## Gallus gallus T-complex protein 1 subunit epsilon (CCT5)

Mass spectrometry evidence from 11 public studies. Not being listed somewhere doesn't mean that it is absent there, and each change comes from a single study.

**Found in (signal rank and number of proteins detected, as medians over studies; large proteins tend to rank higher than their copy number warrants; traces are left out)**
* DT40 cells  no. 31 of 5100 (2 studies, 27 to 35)
* midbrain  no. 65 of 5800 (1 study)
* chondrogenic micromass culture  no. 95 of 5900 (1 study)
* embryonic fibroblasts  no. 110 of 2300 (1 study)
* brain  no. 210 of 6300 (1 study)
* bursa of Fabricius (Gallus gallus with Reticuloendotheliosis virus)  no. 290 of 5600 (1 study)
* skeletal muscle  no. 180 of 1000 (1 study)
* liver  no. 460 of 3300 (2 studies, 230 to 690)
* breast muscle  no. 590 of 1300 (1 study)

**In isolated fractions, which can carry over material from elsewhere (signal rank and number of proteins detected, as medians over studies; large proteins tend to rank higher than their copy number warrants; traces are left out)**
* DT40 cells, chromatin  no. 120 of 4200 (1 study)
* pectoralis major muscle, sarcoplasmic reticulum  no. 410 of 1700 (1 study)

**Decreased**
* day 15 vs day 1 of chondrogenic culture, in chondrogenic micromass cultures from chicken embryonic limb bud chondroprogenitor cells: 1.7-fold (n=3)
* day 6 vs day 1 of chondrogenic culture, in chondrogenic micromass cultures from chicken embryonic limb bud chondroprogenitor cells: 2-fold (n=3)